Fni3 (Fen-interacting protein 3), Solanum lycopersicum [K4CGU0]

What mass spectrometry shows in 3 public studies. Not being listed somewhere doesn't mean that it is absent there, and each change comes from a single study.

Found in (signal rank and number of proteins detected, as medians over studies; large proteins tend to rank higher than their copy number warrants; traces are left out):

- stamen | no. 670 of 2100 (1 study)
- leaf | no. 1100 of 2100 (1 study)

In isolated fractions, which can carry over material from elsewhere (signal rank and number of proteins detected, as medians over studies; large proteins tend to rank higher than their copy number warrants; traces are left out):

- phloem exudate | no. 510 of 1900 (1 study)